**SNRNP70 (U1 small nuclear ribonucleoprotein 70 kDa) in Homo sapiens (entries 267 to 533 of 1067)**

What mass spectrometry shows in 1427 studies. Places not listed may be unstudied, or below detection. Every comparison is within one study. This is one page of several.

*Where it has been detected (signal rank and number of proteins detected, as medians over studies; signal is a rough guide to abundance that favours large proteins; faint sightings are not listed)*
• OVCAR-3 cells	#650 of 7300 (3 studies, 260 to 950)
• PLB-985 cells	#580 of 5900 (1 study)
• NCI-H838 cells	#430 of 3100 (1 study)
• gastric tumor tissue immune cells	#310 of 1600 (1 study)
• HUVEC-CS cells	#590 of 5900 (1 study)
• SK-N-BE(2) cells	#620 of 6600 (2 studies, 380 to 860)
• MRC-5 cells (Homo sapiens with Simian adenovirus Y25 with Severe acute respiratory syndrome coronavirus 2)	#590 of 5900 (1 study)
• BT40 cells	#520 of 4600 (1 study)
• Huh7 cells (Homo sapiens with Severe acute respiratory syndrome coronavirus 2)	#590 of 5900 (2 studies, 460 to 720)
• HFFF-TERT fibroblasts (Homo sapiens with Human betaherpesvirus 5)	#640 of 7000 (2 studies, 580 to 710)
• SK-N-SH cells (Homo sapiens with Severe acute respiratory syndrome coronavirus 2)	#530 of 4600 (1 study)
• peripheral blood mononuclear cells	#600 of 5900 (5 studies, 350 to 990)
• THP-1 macrophages (Homo sapiens with Vaccinia virus)	#660 of 7200 (1 study)
• Kasumi-1 cells	#520 of 4500 (3 studies, 460 to 550)
• KURAMOCHI cells	#560 of 5100 (1 study)
• A431/CCKBR cells	#460 of 3500 (1 study)
• HEL cells	#580 of 5500 (1 study)
• THP-1 cells	#520 of 4400 (18 studies, middle half 410 to 750)
• Panc-1 cells	#570 of 5300 (9 studies, middle half 470 to 610)
• naive pluripotent stem cells	#520 of 4300 (1 study)
• fibroblasts (Homo sapiens with Human betaherpesvirus 5)	#650 of 6900 (1 study)
• U2OS cells	#550 of 4800 (20 studies, middle half 420 to 740)
• MDA-MB-231 cells	#510 of 4100 (40 studies, middle half 360 to 650)
• cortical plate	#400 of 2600 (1 study)
• RMG-1 cells	#400 of 2500 (1 study)
• ovarian clear cell carcinoma cells	#620 of 6100 (1 study)
• pelvis	#580 of 5400 (1 study)
• NCM460 cells	#290 of 1300 (1 study)
• WM-266-4 cells	#390 of 2500 (1 study)
• Calu-3 cells (Homo sapiens with Severe acute respiratory syndrome coronavirus 2)	#690 of 7400 (4 studies, 300 to 920)
• HSB-2 cells	#460 of 3300 (1 study)
• cervical squamous cell carcinoma cells	#640 of 6300 (1 study)
• vertebra	#610 of 5700 (1 study)
• AC16 cells (Homo sapiens with Severe acute respiratory syndrome coronavirus 2)	#530 of 4400 (1 study)
• urothelial cells (Homo sapiens with BK polyomavirus)	#700 of 7500 (1 study)
• SK-OV-3 cells	#510 of 3900 (5 studies, 260 to 700)
• A375 cells	#600 of 5500 (15 studies, middle half 420 to 790)
• U-87 MG cells	#590 of 5200 (4 studies, 190 to 1100)
• HT-1080 cells	#580 of 5000 (5 studies, 370 to 800)
• ovarian carcinoma	#540 of 4400 (1 study)
• Flp-In T-REx 293 cells	#750 of 8300 (1 study)
• B cells	#440 of 2900 (3 studies, 370 to 500)
• naive B cells	#470 of 3300 (2 studies, 450 to 500)
• chorionic villus	#220 of 680 (1 study)
• LNCaP cells	#580 of 5000 (8 studies, middle half 410 to 690)
• induced neurons	#630 of 5900 (5 studies, 450 to 720)
• HMEC-1 cells	#480 of 3300 (1 study)
• embryo	#290 of 1200 (1 study)
• UM-UC-3 cells	#540 of 4100 (2 studies, 320 to 750)
• iPS cells	#480 of 3400 (5 studies, 430 to 730)
• naive T cells	#610 of 5400 (1 study)
• urothelial tumor cells	#510 of 3700 (1 study)
• KBM-7 cells	#730 of 7500 (1 study)
• SNU-C5 cells (Homo sapiens with Escherichia coli)	#800 of 9100 (1 study)
• MOLM-13 cells	#580 of 4800 (4 studies, 320 to 2200)
• T cells	#520 of 3700 (7 studies, 290 to 1000)
• DKFZ-BT66 cells	#640 of 5700 (1 study)
• amniotic fluid cells	#440 of 2700 (1 study)
• urothelial cells	#740 of 7500 (1 study)
• Ramos cells	#570 of 4500 (5 studies, 480 to 1300)
• limbal epithelial stem cells	#550 of 4100 (1 study)
• melanoma tumor	#450 of 2700 (1 study)
• SD-1 cells	#650 of 5700 (1 study)
• enteroids	#680 of 6300 (1 study)
• BJ-5ta cells	#690 of 6400 (1 study)
• Burkitt lymphoma tumor	#600 of 4900 (1 study)
• cerebral organoids	#630 of 5400 (9 studies, middle half 280 to 650)
• glioblastoma stem cells	#470 of 2900 (2 studies, 280 to 660)
• skull bone marrow	#570 of 4300 (1 study)
• MDA-MB-468 cells	#650 of 5600 (5 studies, 540 to 1800)
• A549-ACE2 cells (Homo sapiens with Severe acute respiratory syndrome-related coronavirus)	#660 of 5700 (1 study)
• ovarian tumor	#740 of 7300 (3 studies, 690 to 970)
• Huh7 cells (Homo sapiens with Dengue virus)	#370 of 1800 (1 study)
• SUP-T1 cells	#450 of 2700 (2 studies, 410 to 500)
• EBC-1 cells	#620 of 5000 (2 studies, 520 to 710)
• iPSC-derived cardiac cells	#720 of 6800 (1 study)
• exocrine pancreas	#670 of 5800 (2 studies)
• umbilical cord blood	#410 of 2200 (1 study)
• A549 cells (Homo sapiens with Influenza B virus)	#650 of 5300 (1 study)
• TT cells	#800 of 8100 (1 study)
• exocrine pancreas parenchyma	#440 of 2500 (1 study)
• CD34+ bone marrow cells	#570 of 4100 (1 study)
• JJN-3 cells	#820 of 8400 (1 study)
• Huh7 cells (Homo sapiens with SARS coronavirus)	#720 of 6500 (1 study)
• SW1990 cells	#750 of 7000 (1 study)
• adipose-derived stem cells	#500 of 3100 (1 study)
• SUM159PT cells	#670 of 5600 (6 studies, 560 to 1600)
• SaOS-2 cells	#660 of 5400 (2 studies, 450 to 860)
• pluripotent stem cells	#680 of 5600 (1 study)
• SQ20B cells	#510 of 3200 (1 study)
• NB4 cells	#630 of 4900 (2 studies, 560 to 700)
• NT2-D1 cells	#630 of 4800 (1 study)
• HepAD38 cells	#600 of 4400 (1 study)
• MCF7 cells	#580 of 4100 (36 studies, middle half 420 to 900)
• iPSC-derived midbrain progenitor cells	#750 of 6700 (1 study)
• mesangial cells	#760 of 6800 (1 study)
• SW1463 cells	#850 of 8600 (1 study)
• memory T cells	#680 of 5500 (1 study)
• SUIT-2 cells	#440 of 2300 (2 studies, 390 to 490)
• THP-1 macrophages	#630 of 4800 (9 studies, middle half 520 to 690)
• HFF-1 cells (Homo sapiens with Human betaherpesvirus 5)	#650 of 5100 (1 study)
• DLD-1 cells	#570 of 3800 (9 studies, middle half 460 to 860)
• bladder cancer cell lines	#640 of 4900 (1 study)
• MM.1S cells	#700 of 5600 (8 studies, middle half 600 to 810)
• SF188 cells	#490 of 2800 (1 study)
• SKM-1 cells	#720 of 6000 (1 study)
• differentiated neural progenitor cells	#720 of 5900 (1 study)
• thymus	#520 of 3100 (1 study)
• KM12L4a cells	#700 of 5600 (1 study)
• SK-N-SH cells (Homo sapiens with West Nile virus)	#530 of 3200 (1 study)
• endothelial cells	#480 of 2700 (2 studies, 250 to 720)
• iPSC-derived retinal pigment epithelium	#810 of 7600 (1 study)
• NT2 cells	#730 of 6100 (2 studies, 700 to 770)
• SK-N-SH cells (Homo sapiens with Japanese encephalitis virus)	#530 of 3200 (1 study)
• bone marrow plasma cells	#660 of 4900 (2 studies, 620 to 710)
• iPSC-derived dopaminergic neurons	#880 of 8800 (1 study)
• Huh7 cells (Homo sapiens with Zika virus)	#400 of 1800 (1 study)
• renal proximal tubular epithelial cells	#820 of 7500 (1 study)
• SNU-C5 cells	#840 of 8000 (1 study)
• A-498 cells	#690 of 5300 (2 studies, 570 to 820)
• HCT-15 cells	#730 of 5900 (2 studies, 390 to 1100)
• renal proximal tubular epithelial cells (Homo sapiens with BK polyomavirus)	#820 of 7500 (1 study)
• SeAx cells	#560 of 3500 (1 study)
• iPSC-derived astrocytes	#780 of 6800 (4 studies, 440 to 1100)
• bone marrow leukemic blasts	#440 of 2200 (1 study)
• HPNE cells	#670 of 4900 (1 study)
• A549 cells (Homo sapiens with Severe acute respiratory syndrome coronavirus 2)	#610 of 4100 (4 studies, 520 to 1600)
• osteosarcoma cells	#810 of 7100 (1 study)
• NBL-S cells	#600 of 3900 (1 study)
• SW48 cells	#560 of 3400 (1 study)
• MUTZ-3 cells	#620 of 4200 (1 study)
• iPSC-derived cortical neurons	#710 of 5500 (2 studies, 470 to 950)
• SW1710 cells	#480 of 2500 (1 study)
• breast tumor	#580 of 3700 (8 studies, middle half 500 to 830)
• cortical organoids	#670 of 4800 (5 studies, 340 to 940)
• bronchial epithelial cells (Homo sapiens with Severe acute respiratory syndrome coronavirus 2)	#710 of 5400 (1 study)
• HK-2 cells (Homo sapiens with Severe acute respiratory syndrome coronavirus 2)	#640 of 4300 (1 study)
• MNT-1 cells	#740 of 5800 (2 studies, 450 to 1000)
• 2102Ep cells	#550 of 3200 (1 study)
• A1847 cells	#650 of 4400 (1 study)
• HEK293T cells (Homo sapiens with Human immunodeficiency virus 2)	#280 of 820 (1 study)
• MRC-5 cells	#670 of 4700 (2 studies, 560 to 780)
• placenta barrier model	#830 of 7000 (1 study)
• PC-3 cells	#760 of 5800 (10 studies, middle half 530 to 900)
• HCCLM3 cells	#760 of 5800 (1 study)
• skull	#640 of 4200 (2 studies, 630 to 660)
• T47D cells	#650 of 4300 (8 studies, middle half 550 to 1100)
• HUVEC	#780 of 6000 (7 studies, 410 to 1100)
• RPMI-8226 cells	#700 of 4900 (3 studies, 410 to 710)
• HBLAK cells	#490 of 2400 (1 study)
• NCI-H929 cells	#930 of 8500 (1 study)
• SK-N-SH cells	#580 of 3300 (1 study)
• synovial membrane	#840 of 7000 (1 study)
• giant cell tumor of bone cells	#850 of 7000 (1 study)
• neural retina	#290 of 810 (1 study)
• prostate cancer organoids	#850 of 7100 (1 study)
• THP-1 cells (Homo sapiens with Mycobacterium marinum)	#560 of 3100 (1 study)
• NLF cells	#610 of 3600 (1 study)
• T24 cells	#560 of 3000 (3 studies, 400 to 730)
• kidney tubular epithelial cells	#980 of 9200 (1 study)
• TIG-3 cells	#840 of 6700 (1 study)
• HLE-B3 cells	#700 of 4600 (1 study)
• ME-1 cells	#780 of 5800 (1 study)
• Capan-2 cells	#500 of 2400 (3 studies, 500 to 610)
• BPH1 cells	#410 of 1600 (1 study)
• Caco-2 cells (Homo sapiens with Severe acute respiratory syndrome coronavirus 2)	#730 of 5100 (4 studies, 700 to 1000)
• COR-L24 cells	#950 of 8500 (1 study)
• ARPE-19 cells	#840 of 6600 (2 studies, 800 to 880)
• meninges	#580 of 3100 (1 study)
• U251 cells	#760 of 5400 (3 studies, 710 to 840)
• SKOV3-IP1 cells	#830 of 6300 (1 study)
• nasal epithelium ALI culture (Homo sapiens with Severe acute respiratory syndrome coronavirus 2)	#680 of 4300 (1 study)
• dermal lymphatic endothelial cells	#710 of 4600 (1 study)
• low-grade serous ovarian carcinoma cell lines	#770 of 5500 (1 study)
• spleen	#590 of 3200 (1 study)
• BT-474 cells	#800 of 5800 (4 studies, 280 to 1800)
• bone marrow	#650 of 3800 (2 studies, 460 to 840)
• frontal lobe	#570 of 3000 (1 study)
• cancer-associated fibroblasts	#860 of 6700 (2 studies, 800 to 920)
• bronchial epithelial cells (Homo sapiens with Severe acute respiratory syndrome-related coronavirus)	#780 of 5400 (1 study)
• glioblastoma cells	#740 of 5000 (6 studies, 460 to 1200)
• iPSC-derived myoblasts	#800 of 5700 (1 study)
• OE33 cells	#710 of 4600 (2 studies, 450 to 980)
• CD4+CCR6+ T cells	#750 of 5000 (1 study)
• Huh7 cells (Homo sapiens with Poliovirus)	#450 of 1800 (1 study)
• ACHN cells	#620 of 3400 (1 study)
• HPDE cells	#540 of 2500 (1 study)
• regulatory T cells	#590 of 3100 (1 study)
• hepatic stellate cells	#860 of 6400 (1 study)
• HPAF-II cells	#560 of 2700 (3 studies, 420 to 590)
• vertebra bone marrow	#790 of 5400 (1 study)
• fibroblasts (Homo sapiens with Murine respirovirus)	#920 of 7300 (1 study)
• 3D bone model	#620 of 3300 (1 study)
• prostate	#740 of 4700 (2 studies, 360 to 1100)
• RPE1 cells	#670 of 3800 (4 studies, 610 to 1500)
• MCF10A cells	#630 of 3400 (11 studies, middle half 540 to 790)
• ECRF24 cells	#620 of 3300 (1 study)
• CD8+ T cell clones	#580 of 2800 (1 study)
• fibroblasts (Homo sapiens with human cytomegalovirus)	#880 of 6600 (1 study)
• SUIT-2.028 cells	#450 of 1700 (1 study)
• valve interstitial cells	#950 of 7600 (1 study)
• cortical neurons	#510 of 2200 (1 study)
• induced regulatory T cells	#650 of 3500 (1 study)
• LM3 cells	#800 of 5300 (1 study)
• HFFF2 cells (Homo sapiens with Human betaherpesvirus 5)	#910 of 6800 (1 study)
• OE19 cells	#630 of 3200 (1 study)
• mesenchymal stem cells	#760 of 4800 (4 studies, 620 to 1300)
• melanoma	#950 of 7300 (3 studies, 590 to 1100)
• CD4+ CAR-T cells	#790 of 5100 (1 study)
• nasal epithelium ALI culture	#730 of 4300 (1 study)
• conventional CD4+ T cells	#610 of 3000 (1 study)
• brain microvascular endothelial cells	#780 of 4900 (5 studies, 600 to 960)
• MelJuSo cells	#790 of 5000 (2 studies, 400 to 1200)
• MCF7-TR cells	#630 of 3100 (1 study)
• colorectal adenoma	#810 of 5200 (2 studies, 760 to 860)
• testis	#850 of 5700 (1 study)
• activated CD4+ T cells	#660 of 3400 (1 study)
• A549-hACE2 cells (Homo sapiens with Severe acute respiratory syndrome coronavirus 2)	#920 of 6700 (1 study)
• CD3+ T cells	#630 of 3100 (1 study)
• Caco-2 cells	#760 of 4500 (7 studies, 360 to 2400)
• brainstem organoids	#630 of 3000 (1 study)
• colorectal cancer organoids	#910 of 6200 (3 studies, 500 to 980)
• RCC4 cells	#920 of 6300 (1 study)
• KCNR cells	#1100 of 8700 (1 study)
• oral squamous cell carcinoma tissue	#480 of 1700 (1 study)
• internal thoracic artery endothelial cells	#630 of 3000 (1 study)
• colon goblet cells	#950 of 6800 (1 study)
• HaCaT cells	#560 of 2300 (10 studies, middle half 510 to 630)
• rectal cancer	#730 of 4000 (1 study)
• PC-3 and PC-3M cells	#600 of 2600 (1 study)
• BEAS-2B cells	#580 of 2500 (3 studies, 310 to 910)
• SCC61 cells	#670 of 3300 (1 study)
• A549-hACE2 cells	#960 of 6700 (1 study)
• pancreatic duct-like organoids	#840 of 5200 (2 studies, 330 to 1300)
• SK-HEP-1 cells	#700 of 3600 (1 study)
• liver metastasis	#980 of 7000 (1 study)
• craniopharyngioma	#700 of 3600 (1 study)
• differentiated SH-SY5Y cells	#430 of 1300 (1 study)
• JSQ-3 cells	#680 of 3300 (1 study)
• HPAC cells	#580 of 2400 (3 studies, 430 to 630)
• olfactory neuroepithelial cells	#640 of 2900 (1 study)
• GP2d cells	#940 of 6200 (1 study)
• BT-20 cells	#930 of 6000 (2 studies, 580 to 1300)
• H4 neuroglioma cells	#710 of 3500 (1 study)
• intrahepatic cholangiocarcinoma cell lines	#620 of 2700 (1 study)
• Ewing sarcoma xenograft tumors (Homo sapiens with Mus musculus)	#910 of 5600 (1 study)
• stem cell-derived cerebral organoids	#910 of 5600 (1 study)
• Caki-2 cells	#700 of 3300 (1 study)
• RPTEC/TERT1 cells	#700 of 3300 (2 studies, 680 to 720)
• primary hepatocytes	#890 of 5400 (2 studies, 800 to 990)
• HFFF-TERT fibroblasts (Homo sapiens with Vaccinia virus)	#1000 of 6900 (2 studies, 840 to 1200)
• HFFF-TERT fibroblasts	#1000 of 6900 (2 studies, 820 to 1200)
• pancreatic cancer cells	#970 of 6300 (3 studies, 360 to 1300)
• H1944 cells	#630 of 2700 (1 study)
• CD8+ T cells	#590 of 2400 (4 studies, 530 to 710)
• OKF6/TERT1 cells	#790 of 4100 (1 study)
• bronchial epithelial cells	#750 of 3700 (3 studies, 510 to 780)
• H4 cells	#880 of 5100 (1 study)
• UMRC-2 cells	#600 of 2400 (1 study)
• PL45 cells	#610 of 2500 (1 study)
• MDA-MB-436 cells	#500 of 1600 (1 study)
• ChiPS4 cells	#770 of 3900 (1 study)
• diffuse intrinsic pontine glioma cells	#630 of 2600 (1 study)
• umbilical vein endothelial cells	#790 of 4100 (6 studies, 370 to 1200)
• PANC-1 and stellate cell co-culture	#580 of 2200 (1 study)
• C1R cells	#580 of 2200 (1 study)
• CFPAC-1 cells	#580 of 2200 (2 studies, 470 to 680)